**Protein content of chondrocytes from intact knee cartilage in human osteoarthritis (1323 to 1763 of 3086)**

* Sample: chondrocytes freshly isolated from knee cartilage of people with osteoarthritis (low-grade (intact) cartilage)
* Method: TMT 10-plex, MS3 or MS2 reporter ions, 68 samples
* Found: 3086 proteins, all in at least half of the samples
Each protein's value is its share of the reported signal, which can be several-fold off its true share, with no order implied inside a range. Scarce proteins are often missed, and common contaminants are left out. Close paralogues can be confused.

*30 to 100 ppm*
ABHD10 (Palmitoyl-protein thioesterase ABHD10, mitochondrial); ACAA1 (3-ketoacyl-CoA thiolase, peroxisomal); ACADM (Medium-chain specific acyl-CoA dehydrogenase, mitochondrial); ACOT2 (Acyl-coenzyme A thioesterase 2, mitochondrial); ACOX1 (Peroxisomal acyl-coenzyme A oxidase 1); ACTL6A (Actin-like protein 6A); ACTR1B (Beta-centractin); ADIRF (Adipogenesis regulatory factor); ADPRS (ADP-ribosylhydrolase ARH3); ADSL (Adenylosuccinate lyase); AGO2 (Protein argonaute-2); AKR1C1 (Aldo-keto reductase family 1 member C1); ALDH1L1 (Cytosolic 10-formyltetrahydrofolate dehydrogenase); ALDH3A2 (Aldehyde dehydrogenase family 3 member A2); ANK1 (Ankyrin-1); ANP32B (Acidic leucine-rich nuclear phosphoprotein 32 family member B); ANPEP (Aminopeptidase N); AP2A2 (AP-2 complex subunit alpha-2); AP3M1 (AP-3 complex subunit mu-1); ARF4 (ADP-ribosylation factor 4); ARFGAP1 (ADP-ribosylation factor GTPase-activating protein 1); ARFIP1 (Arfaptin-1); ARHGAP17 (Rho GTPase-activating protein 17); ARIH1 (E3 ubiquitin-protein ligase ARIH1); ARMCX2 (Armadillo repeat-containing X-linked protein 2); ARPIN (Arpin).
ARSA (Arylsulfatase A); ASAH1 (Acid ceramidase); ASMTL (Probable bifunctional dTTP/UTP pyrophosphatase/methyltransferase protein); ATAD3A (ATPase family AAA domain-containing protein 3A); ATE1 (Arginyl-tRNA--protein transferase 1); ATG3 (Ubiquitin-like-conjugating enzyme ATG3); ATP1B1 (Sodium/potassium-transporting ATPase subunit beta-1); ATP2B4 (Plasma membrane calcium-transporting ATPase 4); ATP5MG (ATP synthase F(0) complex subunit g, mitochondrial); ATP6V0D1 (V-type proton ATPase subunit d 1); ATP6V1C1 (V-type proton ATPase subunit C 1); ATXN2 (Ataxin-2); BCAP31 (B-cell receptor-associated protein 31); BCAS2 (Pre-mRNA-splicing factor SPF27); BCKDHA (2-oxoisovalerate dehydrogenase subunit alpha, mitochondrial); BROX (BRO1 domain-containing protein BROX); BSG (Basigin); BTF3L4 (Transcription factor BTF3 homolog 4); C1orf198 (Uncharacterized protein C1orf198); C4A (Complement C4-A); CA5B (Carbonic anhydrase 5B, mitochondrial); CAMSAP2 (Calmodulin-regulated spectrin-associated protein 2); CBFB (Core-binding factor subunit beta); CBR3 (Carbonyl reductase [NADPH] 3); CBX3 (Chromobox protein homolog 3); CBX5 (Chromobox protein homolog 5).
CCAR2 (Cell cycle and apoptosis regulator protein 2); CCDC6 (Coiled-coil domain-containing protein 6); CCN1 (CCN family member 1); CD2AP (CD2-associated protein); CD47 (Leukocyte surface antigen CD47); CDC42BPB (Serine/threonine-protein kinase MRCK beta); CDH1 (Cadherin-1); CEBPB (CCAAT/enhancer-binding protein beta); CES1 (Liver carboxylesterase 1); CFAP20 (Cilia- and flagella-associated protein 20); CHCHD3 (MICOS complex subunit MIC19); CHDH (Choline dehydrogenase, mitochondrial); CHI3L2 (Chitinase-3-like protein 2); CHMP1A (Charged multivesicular body protein 1a); CHMP2A (Charged multivesicular body protein 2a); CHMP2B (Charged multivesicular body protein 2b); CHMP3 (Charged multivesicular body protein 3); CHST14 (Carbohydrate sulfotransferase 14); CLNS1A (Methylosome subunit pICln); CNPY4 (Protein canopy homolog 4); CNRIP1 (CB1 cannabinoid receptor-interacting protein 1); COG4 (Conserved oligomeric Golgi complex subunit 4); COL23A1 (Collagen alpha-1(XXIII) chain); COL5A2 (Collagen alpha-2(V) chain); COL9A2 (Collagen alpha-2(IX) chain); COLGALT2 (Procollagen galactosyltransferase 2).
COPS3 (COP9 signalosome complex subunit 3); COPZ1 (Coatomer subunit zeta-1); COX4I1 (Cytochrome c oxidase subunit 4 isoform 1, mitochondrial); COX5A (Cytochrome c oxidase subunit 5A, mitochondrial); COX5B (Cytochrome c oxidase subunit 5B, mitochondrial); CPSF7 (Cleavage and polyadenylation specificity factor subunit 7); CREB1 (Cyclic AMP-responsive element-binding protein 1); CRIP1 (Cysteine-rich protein 1); CSE1L (Exportin-2); CSK (Tyrosine-protein kinase CSK); CSNK2A2 (Casein kinase II subunit alpha'); CSPG4 (Chondroitin sulfate proteoglycan 4); CTH (Cystathionine gamma-lyase); CTHRC1 (Collagen triple helix repeat-containing protein 1); CTSA (Lysosomal protective protein); CUL1 (Cullin-1); CXCL12 (Stromal cell-derived factor 1); CYC1 (Cytochrome c1, heme protein, mitochondrial); CYCS (Cytochrome c); CYFIP1 (Cytoplasmic FMR1-interacting protein 1); CYTL1 (Cytokine-like protein 1); DAD1 (Dolichyl-diphosphooligosaccharide--protein glycosyltransferase subunit DAD1); DAP (Death-associated protein 1); DCTN4 (Dynactin subunit 4); DCUN1D1 (DCN1-like protein 1); DDTL (D-dopachrome decarboxylase-like protein).
DDX24 (ATP-dependent RNA helicase DDX24); DDX42 (ATP-dependent RNA helicase DDX42); DDX6 (Probable ATP-dependent RNA helicase DDX6); DENR (Density-regulated protein); DERA (Deoxyribose-phosphate aldolase); DFFA (DNA fragmentation factor subunit alpha); DIS3 (Exosome complex exonuclease RRP44); DNAJB4 (DnaJ homolog subfamily B member 4); DNAJB6 (DnaJ homolog subfamily B member 6); DNAJC10 (DnaJ homolog subfamily C member 10); DNAJC3 (DnaJ homolog subfamily C member 3); DNAJC8 (DnaJ homolog subfamily C member 8); DRG2 (Developmentally-regulated GTP-binding protein 2); DTD1 (D-aminoacyl-tRNA deacylase 1); DTYMK (Thymidylate kinase); DUSP3 (Dual specificity protein phosphatase 3); DYNLL1 (Dynein light chain 1, cytoplasmic); ECHDC1 (Ethylmalonyl-CoA decarboxylase); ECI1 (Enoyl-CoA delta isomerase 1, mitochondrial); ECPAS (Proteasome adapter and scaffold protein ECM29); EEF1E1 (Eukaryotic translation elongation factor 1 epsilon-1); EHD3 (EH domain-containing protein 3); EIF2B4 (Translation initiation factor eIF2B subunit delta); EIF3E (Eukaryotic translation initiation factor 3 subunit E); EIF3F (Eukaryotic translation initiation factor 3 subunit F); EIF3M (Eukaryotic translation initiation factor 3 subunit M).
EIF4E (Eukaryotic translation initiation factor 4E); EIF6 (Eukaryotic translation initiation factor 6); ELMO1 (Engulfment and cell motility protein 1); ELOC (Elongin-C); EMC1 (ER membrane protein complex subunit 1); EMILIN1 (EMILIN-1); EMILIN3 (EMILIN-3); EML1 (Echinoderm microtubule-associated protein-like 1); ENOPH1 (Enolase-phosphatase E1); EPS15 (Epidermal growth factor receptor substrate 15); ERGIC1 (Endoplasmic reticulum-Golgi intermediate compartment protein 1); ERH (Enhancer of rudimentary homolog); ERLEC1 (Endoplasmic reticulum lectin 1); EXOC1 (Exocyst complex component 1); FAM114A2 (Protein FAM114A2); FAM162A (Protein FAM162A); FAM177A1 (Protein FAM177A1); FAP (Prolyl endopeptidase FAP); FECH (Ferrochelatase, mitochondrial); FGF1 (Fibroblast growth factor 1); FKBP8 (Peptidyl-prolyl cis-trans isomerase FKBP8); FNDC3B (Fibronectin type III domain-containing protein 3B); G3BP1 (Ras GTPase-activating protein-binding protein 1); GBA1 (Lysosomal acid glucosylceramidase); GBF1 (Golgi-specific brefeldin A-resistance guanine nucleotide exchange factor 1); GET3 (ATPase GET3).
GGCT (Gamma-glutamylcyclotransferase); GGPS1 (Geranylgeranyl pyrophosphate synthase); GIT2 (ARF GTPase-activating protein GIT2); GLB1 (Beta-galactosidase); GLRX (Glutaredoxin-1); GMPPA (Mannose-1-phosphate guanylyltransferase regulatory subunit alpha); GMPS (GMP synthase [glutamine-hydrolyzing]); GOLIM4 (Golgi integral membrane protein 4); GOPC (Golgi-associated PDZ and coiled-coil motif-containing protein); GPX1 (Glutathione peroxidase 1); GPX4 (Phospholipid hydroperoxide glutathione peroxidase GPX4); GREM1 (Gremlin-1); GSTK1 (Glutathione S-transferase kappa 1); GSTT2 (Glutathione S-transferase theta-2); GTPBP1 (GTP-binding protein 1); GULP1 (PTB domain-containing engulfment adapter protein 1); H2AX (Histone H2AX); HAGH (Hydroxyacylglutathione hydrolase, mitochondrial); HDAC1 (Histone deacetylase 1); HDDC3 (Guanosine-3',5'-bis(diphosphate) 3'-pyrophosphohydrolase MESH1); HDHD2 (Haloacid dehalogenase-like hydrolase domain-containing protein 2); HECTD4 (Probable E3 ubiquitin-protein ligase HECTD4); HIBCH (3-hydroxyisobutyryl-CoA hydrolase, mitochondrial); HK2 (Hexokinase-2); HLA-A (HLA class I histocompatibility antigen, A alpha chain); HNRNPLL (Heterogeneous nuclear ribonucleoprotein L-like).
HOOK3 (Protein Hook homolog 3); HUWE1 (E3 ubiquitin-protein ligase HUWE1); IDH3B (Isocitrate dehydrogenase [NAD] subunit beta, mitochondrial); IDH3G (Isocitrate dehydrogenase [NAD] subunit gamma, mitochondrial); IFIT5 (Interferon-induced protein with tetratricopeptide repeats 5); IGFBP5 (Insulin-like growth factor-binding protein 5); IGLL5 (Immunoglobulin lambda-like polypeptide 5); ILVBL (2-hydroxyacyl-CoA lyase 2); IPO7 (Importin-7); IRGQ (Immunity-related GTPase family Q protein); ISOC1 (Isochorismatase domain-containing protein 1); ISYNA1 (Inositol-3-phosphate synthase 1); ITSN1 (Intersectin-1); KIFBP (KIF-binding protein); L3HYPDH (Trans-3-hydroxy-L-proline dehydratase); LARP1 (La-related protein 1); LEMD2 (LEM domain-containing protein 2); LGALSL (Galectin-related protein); LIMCH1 (LIM and calponin homology domains-containing protein 1); LONP1 (Lon protease homolog, mitochondrial); LSM2 (U6 snRNA-associated Sm-like protein LSm2); LSM4 (U6 snRNA-associated Sm-like protein LSm4); LSM8 (U6 snRNA-associated Sm-like protein LSm8); LTBP1 (Latent-transforming growth factor beta-binding protein 1); MACF1 (Microtubule-actin cross-linking factor 1, isoforms 1/2/3/4/5); MAGOHB (Protein mago nashi homolog 2).
MAP1S (Microtubule-associated protein 1S); MAP2K1 (Dual specificity mitogen-activated protein kinase kinase 1); MAPKAPK2 (MAP kinase-activated protein kinase 2); MATN3 (Matrilin-3); MCTS1 (Malignant T-cell-amplified sequence 1); MFAP2 (Microfibrillar-associated protein 2); MGST3 (Glutathione S-transferase 3, mitochondrial); MLEC (Malectin); MMP1 (Interstitial collagenase); MMP14 (Matrix metalloproteinase-14); MOB4 (MOB-like protein phocein); MRE11 (Double-strand break repair protein MRE11); MRI1 (Methylthioribose-1-phosphate isomerase); MT1G (Metallothionein-1G); MTA2 (Metastasis-associated protein MTA2); MTHFD1L (Monofunctional C1-tetrahydrofolate synthase, mitochondrial); MXRA7 (Matrix-remodeling-associated protein 7); MYG1 (MYG1 exonuclease); MYL6B (Myosin light chain 6B); MYO6 (Unconventional myosin-VI); NAGA (Alpha-N-acetylgalactosaminidase); NCK2 (Cytoplasmic protein NCK2); NDUFAF2 (NADH dehydrogenase [ubiquinone] 1 alpha subcomplex assembly factor 2); NDUFS1 (NADH-ubiquinone oxidoreductase 75 kDa subunit, mitochondrial); NECAP2 (Adaptin ear-binding coat-associated protein 2); NEDD8 (Ubiquitin-like protein NEDD8).
NENF (Neudesin); NFIA (Nuclear factor 1 A-type); NFIX (Nuclear factor 1 X-type); NGEF (Ephexin-1); NIPSNAP1 (Protein NipSnap homolog 1); NME1 (Nucleoside diphosphate kinase A); NMNAT1 (Nicotinamide/nicotinic acid mononucleotide adenylyltransferase 1); NMT2 (Glycylpeptide N-tetradecanoyltransferase 2); NPC2 (NPC intracellular cholesterol transporter 2); NPTN (Neuroplastin); NRBP1 (Nuclear receptor-binding protein); NSUN2 (RNA cytosine C(5)-methyltransferase NSUN2); NTN1 (Netrin-1); NUDCD2 (NudC domain-containing protein 2); NUDT21 (Cleavage and polyadenylation specificity factor subunit 5); NUP153 (Nuclear pore complex protein Nup153); NUP155 (Nuclear pore complex protein Nup155); NUP214 (Nuclear pore complex protein Nup214); NUP54 (Nucleoporin p54); NUP62 (Nuclear pore glycoprotein p62); OGN (Mimecan); OGT (UDP-N-acetylglucosamine--peptide N-acetylglucosaminyltransferase 110 kDa subunit); OPTN (Optineurin); OSTF1 (Osteoclast-stimulating factor 1); OXSR1 (Serine/threonine-protein kinase OSR1); P3H3 (Prolyl 3-hydroxylase 3).
P3H4 (Endoplasmic reticulum protein SC65); PALLD (Palladin); PALM2AKAP2 (PALM2-AKAP2 fusion protein); PALMD (Palmdelphin); PBXIP1 (Pre-B-cell leukemia transcription factor-interacting protein 1); PCBD1 (Pterin-4-alpha-carbinolamine dehydratase); PCBP3 (Poly(rC)-binding protein 3); PCYT2 (Ethanolamine-phosphate cytidylyltransferase); PDCD10 (Programmed cell death protein 10); PDCD4 (Programmed cell death protein 4); PDLIM2 (PDZ and LIM domain protein 2); PDLIM3 (PDZ and LIM domain protein 3); PDLIM7 (PDZ and LIM domain protein 7); PEA15 (Astrocytic phosphoprotein PEA-15); PEF1 (Peflin); PFAS (Phosphoribosylformylglycinamidine synthase); PFDN5 (Prefoldin subunit 5); PGM2L1 (Glucose 1,6-bisphosphate synthase); PGRMC1 (Membrane-associated progesterone receptor component 1); PHLDB1 (Pleckstrin homology-like domain family B member 1); PHYKPL (5-phosphohydroxy-L-lysine phospho-lyase); PLA2G4A (Cytosolic phospholipase A2); PLAA (Phospholipase A-2-activating protein); PLEKHO2 (Pleckstrin homology domain-containing family O member 2); PLOD3 (Multifunctional procollagen lysine hydroxylase and glycosyltransferase LH3); POGLUT1 (Protein O-glucosyltransferase 1).
POLR2B (DNA-directed RNA polymerase II subunit RPB2); POTEJ (POTE ankyrin domain family member J); PPIC (Peptidyl-prolyl cis-trans isomerase C); PPIF (Peptidyl-prolyl cis-trans isomerase F, mitochondrial); PPIH (Peptidyl-prolyl cis-trans isomerase H); PPIL3 (Peptidyl-prolyl cis-trans isomerase-like 3); PPM1A (Protein phosphatase 1A); PPME1 (Protein phosphatase methylesterase 1); PPP1CB (Serine/threonine-protein phosphatase PP1-beta catalytic subunit); PPP1R18 (Phostensin); PPP1R8 (Nuclear inhibitor of protein phosphatase 1); PPP2R2A (Serine/threonine-protein phosphatase 2A 55 kDa regulatory subunit B alpha isoform); PRKAA1 (5'-AMP-activated protein kinase catalytic subunit alpha-1); PRKACA (cAMP-dependent protein kinase catalytic subunit alpha); PRKACB (cAMP-dependent protein kinase catalytic subunit beta); PRKAG1 (5'-AMP-activated protein kinase subunit gamma-1); PRKCD (Protein kinase C delta type); PRPF31 (U4/U6 small nuclear ribonucleoprotein Prp31); PRPSAP1 (Phosphoribosyl pyrophosphate synthase-associated protein 1); PSD3 (PH and SEC7 domain-containing protein 3); PSMB8 (Proteasome subunit beta type-8); PSME3 (Proteasome activator complex subunit 3); PSMF1 (Proteasome inhibitor PI31 subunit); PTGS1 (Prostaglandin G/H synthase 1); PTN (Pleiotrophin); PTPN1 (Tyrosine-protein phosphatase non-receptor type 1).
PYCARD (Apoptosis-associated speck-like protein containing a CARD); PYCR3 (Pyrroline-5-carboxylate reductase 3); PYM1 (Partner of Y14 and mago); QKI (KH domain-containing RNA-binding protein QKI); RAB14 (Ras-related protein Rab-14); RAB2A (Ras-related protein Rab-2A); RABGGTA (Geranylgeranyl transferase type-2 subunit alpha); RAD21 (Double-strand-break repair protein rad21 homolog); RAD23A (UV excision repair protein RAD23 homolog A); RBBP7 (Histone-binding protein RBBP7); RBM17 (Splicing factor 45); RBM3 (RNA-binding protein 3); RBM4 (RNA-binding protein 4); RCC2 (Protein RCC2); RHEB (GTP-binding protein Rheb); RIDA (2-iminobutanoate/2-iminopropanoate deaminase); RMDN1 (Regulator of microtubule dynamics protein 1); ROCK2 (Rho-associated protein kinase 2); RPL36AL (Ribosomal protein eL42-like); RPL37A (Large ribosomal subunit protein eL43); RPLP2 (Large ribosomal subunit protein P2); RPS27L (Ribosomal protein eS27-like); RSL1D1 (Ribosomal L1 domain-containing protein 1); RTCA (RNA 3'-terminal phosphate cyclase); RUFY1 (RUN and FYVE domain-containing protein 1); RUNX1 (Runt-related transcription factor 1).
SAR1A (Small COPII coat GTPase SAR1A); SDF2 (Stromal cell-derived factor 2); SEC61A1 (Protein transport protein Sec61 subunit alpha isoform 1); SEL1L (Protein sel-1 homolog 1); SELENOM (Selenoprotein M); SEPHS1 (Selenide, water dikinase 1); SF3A2 (Splicing factor 3A subunit 2); SFXN1 (Sideroflexin-1); SH3D19 (SH3 domain-containing protein 19); SHMT1 (Serine hydroxymethyltransferase, cytosolic); SKIC2 (Superkiller complex protein 2); SKIC3 (Superkiller complex protein 3); SLC25A13 (Electrogenic aspartate/glutamate antiporter SLC25A13, mitochondrial); SLC25A6 (ADP/ATP translocase 3); SLC3A2 (Amino acid transporter heavy chain SLC3A2); SLK (STE20-like serine/threonine-protein kinase); SMC3 (Structural maintenance of chromosomes protein 3); SNCA (Alpha-synuclein); SNF8 (Vacuolar-sorting protein SNF8); SNRPA1 (U2 small nuclear ribonucleoprotein A'); SNRPC (U1 small nuclear ribonucleoprotein C); SNRPF (Small nuclear ribonucleoprotein F); SNRPGP15 (Putative small nuclear ribonucleoprotein G-like protein 15); SNTB1 (Beta-1-syntrophin); SNW1 (SNW domain-containing protein 1); SNX27 (Sorting nexin-27).
SNX8 (Sorting nexin-8); SPCS2 (Signal peptidase complex subunit 2); SPCS3 (Signal peptidase complex subunit 3); SPECC1 (Cytospin-B); SRP14 (Signal recognition particle 14 kDa protein); SRP9 (Signal recognition particle 9 kDa protein); SRPRB (Signal recognition particle receptor subunit beta); STAM2 (Signal transducing adapter molecule 2); STAU1 (Double-stranded RNA-binding protein Staufen homolog 1); STK38L (Serine/threonine-protein kinase 38-like); STOM (Stomatin); STRN (Striatin); STUB1 (E3 ubiquitin-protein ligase CHIP); SUCLG1 (Succinate--CoA ligase [ADP/GDP-forming] subunit alpha, mitochondrial); SWAP70 (Switch-associated protein 70); SYAP1 (Synapse-associated protein 1); SYNJ2BP (Synaptojanin-2-binding protein); TAF15 (TATA-binding protein-associated factor 2N); TBL1XR1 (F-box-like/WD repeat-containing protein TBL1XR1); TCEA1 (Transcription elongation factor A protein 1); TCEAL6 (Transcription elongation factor A protein-like 6); TFRC (Transferrin receptor protein 1); TGFB1I1 (Transforming growth factor beta-1-induced transcript 1 protein); THBS4 (Thrombospondin-4); THOP1 (Thimet oligopeptidase); TIPRL (TIP41-like protein).
TMEM109 (Voltage-gated monoatomic cation channel TMEM109); TNPO1 (Transportin-1); TNS2 (Tensin-2); TOMM40 (Mitochondrial import receptor subunit TOM40 homolog); TOP2B (DNA topoisomerase 2-beta); TP53BP1 (TP53-binding protein 1); TPP1 (Tripeptidyl-peptidase 1); TRAF1 (TNF receptor-associated factor 1); TRAP1 (Heat shock protein 75 kDa, mitochondrial); TRIM25 (E3 ubiquitin/ISG15 ligase TRIM25); TRIP6 (Thyroid receptor-interacting protein 6); TRNT1 (CCA tRNA nucleotidyltransferase 1, mitochondrial); TRPS1 (Zinc finger transcription factor Trps1); TSC22D4 (TSC22 domain family protein 4); TTC38 (Tetratricopeptide repeat protein 38); TUBA1B (Tubulin alpha-1B chain); TUBA1C (Tubulin alpha-1C chain); TWF1 (Twinfilin-1); TXLNA (Alpha-taxilin); TXNL1 (Thioredoxin-like protein 1); U2AF2 (Splicing factor U2AF 65 kDa subunit); UBA5 (Ubiquitin-like modifier-activating enzyme 5); UBASH3B (Ubiquitin-associated and SH3 domain-containing protein B); UBE2Z (Ubiquitin-conjugating enzyme E2 Z); UBFD1 (Ubiquitin domain-containing protein UBFD1); UBLCP1 (Ubiquitin-like domain-containing CTD phosphatase 1).
UBQLN2 (Ubiquilin-2); UBXN1 (UBX domain-containing protein 1); UBXN6 (UBX domain-containing protein 6); UFC1 (Ubiquitin-fold modifier-conjugating enzyme 1); UMPS (Uridine 5'-monophosphate synthase); UQCRFS1 (Cytochrome b-c1 complex subunit Rieske, mitochondrial); USP15 (Ubiquitin carboxyl-terminal hydrolase 15); USP47 (Ubiquitin carboxyl-terminal hydrolase 47); VCAM1 (Vascular cell adhesion protein 1); VCAN (Versican core protein); VPS25 (Vacuolar protein-sorting-associated protein 25); VPS26B (Vacuolar protein sorting-associated protein 26B); VPS36 (Vacuolar protein-sorting-associated protein 36); VPS4A (Vacuolar protein sorting-associated protein 4A); VPS4B (Vacuolar protein sorting-associated protein 4B); WASH2P (WAS protein family homolog 2); WASL (Actin nucleation-promoting factor WASL); WBP2 (WW domain-binding protein 2); WDR11 (WD repeat-containing protein 11); XPO1 (Exportin-1); YAP1 (Transcriptional coactivator YAP1); ZBTB20 (Zinc finger and BTB domain-containing protein 20); ZC3H15 (Zinc finger CCCH domain-containing protein 15); ZC3HAV1 (Zinc finger CCCH-type antiviral protein 1); ZFR (Zinc finger RNA-binding protein).